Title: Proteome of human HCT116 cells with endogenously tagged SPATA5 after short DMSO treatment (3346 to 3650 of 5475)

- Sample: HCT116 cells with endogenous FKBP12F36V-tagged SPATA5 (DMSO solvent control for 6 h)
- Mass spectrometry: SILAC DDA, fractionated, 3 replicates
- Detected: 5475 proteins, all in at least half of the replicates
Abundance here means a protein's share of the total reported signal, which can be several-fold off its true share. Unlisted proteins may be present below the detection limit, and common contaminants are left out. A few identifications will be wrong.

rank,gene name,share (ppm),found in
3346,TBCC,20,3/3
3347,PRMT3,20,3/3
3348,SLC39A14,20,3/3
3349,TTC27,20,3/3
3350,ABI2,20,3/3
3351,POP7,20,3/3
3352,SIPA1,20,3/3
3353,STEEP1,20,3/3
3354,ISCA2,20,3/3
3355,FAS,20,3/3
3356,DUS3L,20,3/3
3357,MAN2A1,20,3/3
3358,HARS2,20,3/3
3359,UBE2L6,20,3/3
3360,PATJ,20,3/3
3361,NAB2,20,3/3
3362,TCF20,20,3/3
3363,HELZ,20,3/3
3364,CHCHD1,20,3/3
3365,AGTRAP,20,3/3
3366,CELF1,20,3/3
3367,SFSWAP,20,3/3
3368,POLR1D,20,3/3
3369,PIK3C3,20,3/3
3370,RING1,20,3/3
3371,DST,20,3/3
3372,RRP8,20,2/3
3373,ABCB7,20,3/3
3374,TMUB1,20,3/3
3375,NUDT9,20,3/3
3376,TK1,20,3/3
3377,TSEN34,20,3/3
3378,RIOK1,20,3/3
3379,SMG1,20,3/3
3380,CDC40,20,3/3
3381,GEMIN7,20,3/3
3382,EFNB1,20,3/3
3383,MECP2,20,3/3
3384,NT5C,20,3/3
3385,PPP6C,20,3/3
3386,CBR4,20,3/3
3387,CACTIN,20,3/3
3388,VPS16,20,3/3
3389,EIF2AK4,20,3/3
3390,INTS8,20,3/3
3391,CTCF,20,3/3
3392,BAG5,20,3/3
3393,ACTR1B,20,3/3
3394,NUP42,20,3/3
3395,PAK1IP1,20,3/3
3396,TPMT,20,3/3
3397,NBAS,20,3/3
3398,MSX2,20,3/3
3399,BDH1,20,3/3
3400,ENO2,20,3/3
3401,FN3KRP,20,3/3
3402,ITGAV,20,3/3
3403,GPATCH4,20,3/3
3404,FYCO1,19,3/3
3405,CCDC22,19,2/3
3406,NT5DC3,19,3/3
3407,MTUS1,19,3/3
3408,PKP4,19,2/3
3409,NCOR2,19,3/3
3410,VAC14,19,3/3
3411,GAMT,19,3/3
3412,SETD3,19,3/3
3413,COX15,19,3/3
3414,SLC20A1,19,3/3
3415,POLB,19,3/3
3416,TXNRD2,19,3/3
3417,HSD17B11,19,3/3
3418,TTI1,19,3/3
3419,ACTR10,19,3/3
3420,TMEM97,19,3/3
3421,ZNF592,19,3/3
3422,NFYC,19,3/3
3423,IBA57,19,3/3
3424,YTHDF1,19,2/3
3425,TELO2,19,3/3
3426,KIFBP,19,2/3
3427,MON2,19,3/3
3428,CWC22,19,3/3
3429,NIPBL,19,3/3
3430,PPP1R21,19,3/3
3431,GAN,19,3/3
3432,MEAF6,19,3/3
3433,GCC2,19,2/3
3434,MYO9B,19,3/3
3435,DCK,19,3/3
3436,MRTFB,19,3/3
3437,FOXRED1,19,3/3
3438,RAP2C,19,3/3
3439,B3GAT3,19,3/3
3440,RPS6KB1,19,3/3
3441,SENP3,19,3/3
3442,PBXIP1,19,3/3
3443,WASF1,19,3/3
3444,TRPM4,19,3/3
3445,METTL14,19,3/3
3446,CERS6,19,3/3
3447,MED20,19,3/3
3448,C19orf25,19,3/3
3449,RIF1,19,3/3
3450,HEATR6,19,3/3
3451,TAF9,19,3/3
3452,ADAM17,19,3/3
3453,UQCC1,18,3/3
3454,ARIH2,18,3/3
3455,NAA35,18,2/3
3456,SNTB2,18,3/3
3457,DYNLT1,18,3/3
3458,DPH5,18,3/3
3459,UBR1,18,3/3
3460,NAXD,18,3/3
3461,RHPN2,18,2/3
3462,WFS1,18,3/3
3463,CWC15,18,2/3
3464,ARHGEF17,18,3/3
3465,SMYD3,18,3/3
3466,MAEA,18,3/3
3467,AIF1L,18,3/3
3468,LNPEP,18,3/3
3469,CARD19,18,3/3
3470,SNX18,18,3/3
3471,PRKCD,18,3/3
3472,RBX1,18,3/3
3473,DBR1,18,3/3
3474,SLFN5,18,2/3
3475,SMAD2,18,3/3
3476,INPP5F,18,3/3
3477,TASOR,18,3/3
3478,YIPF5,18,3/3
3479,DHRS7B,18,3/3
3480,CCDC59,18,3/3
3481,EXOG,18,3/3
3482,PRKAB1,18,3/3
3483,CMTM7,18,3/3
3484,CAMSAP1,18,3/3
3485,RRM2B,18,3/3
3486,NECTIN2,18,3/3
3487,PRNP,18,3/3
3488,FAM83G,18,3/3
3489,CFAP298,18,3/3
3490,HGH1,18,3/3
3491,MOCOS,18,2/3
3492,PDZD8,18,3/3
3493,EXOC8,18,3/3
3494,C11orf54,18,3/3
3495,ALDH6A1,18,3/3
3496,GPAT3,18,3/3
3497,STX5,18,3/3
3498,RFX1,18,2/3
3499,UBE4B,18,3/3
3500,APPL1,18,3/3
3501,FADS3,18,3/3
3502,FAM241B,18,3/3
3503,MRE11,18,3/3
3504,SPRY4,18,3/3
3505,DCP1B,18,3/3
3506,CHLSN,18,3/3
3507,BICD2,18,3/3
3508,SPINT2,18,3/3
3509,GTF3C3,18,3/3
3510,PKN1,18,2/3
3511,SBF1,18,2/3
3512,FKBP9,18,2/3
3513,PCDH1,18,3/3
3514,ITCH,18,3/3
3515,PLD2,18,3/3
3516,GPX1,18,3/3
3517,STK26,18,3/3
3518,MRGBP,18,3/3
3519,RPUSD3,18,3/3
3520,IGF2R,18,3/3
3521,SAP130,18,3/3
3522,MED15,18,3/3
3523,ZNF384,18,2/3
3524,SH2D4A,18,3/3
3525,PPP3R1,18,3/3
3526,LPCAT2,18,3/3
3527,ANLN,18,3/3
3528,MRI1,18,3/3
3529,TBC1D5,18,2/3
3530,TACC1,18,3/3
3531,DPH1,18,3/3
3532,NEDD4L,18,3/3
3533,POP4,17,3/3
3534,GOSR2,17,3/3
3535,LZIC,17,3/3
3536,INTS7,17,3/3
3537,STRBP,17,3/3
3538,PANK4,17,3/3
3539,GABARAPL2,17,2/3
3540,ZNF385A,17,3/3
3541,TIAM1,17,3/3
3542,RPP38,17,3/3
3543,TBK1,17,3/3
3544,PPM1A,17,3/3
3545,ERCC6L,17,2/3
3546,EPN1,17,3/3
3547,CHD2,17,3/3
3548,TBC1D2,17,3/3
3549,ZNF593,17,3/3
3550,FUCA2,17,3/3
3551,PNKP,17,3/3
3552,CTU1,17,2/3
3553,MRPS30,17,3/3
3554,NVL,17,3/3
3555,RBM47,17,3/3
3556,SAR1B,17,3/3
3557,SEC11C,17,3/3
3558,TOM1L1,17,2/3
3559,SDC1,17,3/3
3560,RAB13,17,3/3
3561,CCDC134,17,3/3
3562,POLR3G,17,3/3
3563,KIF13B,17,2/3
3564,PARD6B,17,2/3
3565,EPS8,17,3/3
3566,GUK1,17,3/3
3567,HDAC4,17,3/3
3568,MMAB,17,3/3
3569,SPATS2,17,3/3
3570,MCCC1,17,3/3
3571,GALM,17,3/3
3572,TNFAIP2,17,3/3
3573,VMA21,17,3/3
3574,CARMIL2,17,3/3
3575,MINPP1,17,3/3
3576,VKORC1L1,17,3/3
3577,RNF114,17,3/3
3578,FHOD1,17,2/3
3579,SLC6A8,17,3/3
3580,C2orf49,17,3/3
3581,SUGCT,17,3/3
3582,PRKD2,17,3/3
3583,WDR70,17,3/3
3584,USP36,17,2/3
3585,TSTD1,17,3/3
3586,NRAS,17,3/3
3587,NOL3,17,3/3
3588,HSCB,17,3/3
3589,SMARCAD1,17,3/3
3590,OAS3,17,2/3
3591,TBC1D9B,17,3/3
3592,GATD1,17,3/3
3593,SLC19A1,17,3/3
3594,MST1R,17,2/3
3595,ABT1,17,3/3
3596,GOLM1,17,3/3
3597,BLOC1S2,17,3/3
3598,KIFAP3,17,3/3
3599,ARAP1,17,3/3
3600,ASF1A,17,3/3
3601,MAFF,16,3/3
3602,RELCH,16,3/3
3603,MICU2,16,3/3
3604,ATG16L1,16,3/3
3605,AUH,16,3/3
3606,OSBPL10,16,3/3
3607,HOOK3,16,3/3
3608,POLE,16,2/3
3609,ELOVL1,16,3/3
3610,MECR,16,3/3
3611,ZGPAT,16,3/3
3612,SRFBP1,16,3/3
3613,DMAP1,16,3/3
3614,FLAD1,16,3/3
3615,SAMD9,16,3/3
3616,FERMT2,16,3/3
3617,SENP7,16,3/3
3618,QKI,16,3/3
3619,COMMD8,16,2/3
3620,INTS14,16,3/3
3621,NAGK,16,3/3
3622,SLC25A32,16,3/3
3623,PLK1,16,2/3
3624,MGST1,16,3/3
3625,CYFIP2,16,3/3
3626,PLIN2,16,3/3
3627,MOSPD1,16,3/3
3628,CCDC90B,16,3/3
3629,SUN2,16,3/3
3630,CRYM,16,3/3
3631,CAMK2G,16,3/3
3632,LHPP,16,3/3
3633,COG6,16,3/3
3634,PIK3R4,16,3/3
3635,THG1L,16,3/3
3636,PRPF38A,16,3/3
3637,MBLAC2,16,3/3
3638,SRGAP2/SRGAP2B,16,3/3
3639,AMFR,16,3/3
3640,PI4KA,16,3/3
3641,YIPF6,16,3/3
3642,PRPF39,16,3/3
3643,TRMT6,16,3/3
3644,NKTR,16,3/3
3645,ITPR2,16,3/3
3646,SURF1,16,3/3
3647,CYP4F11,16,3/3
3648,HPF1,16,3/3
3649,CHD1L,16,3/3
3650,F3,16,3/3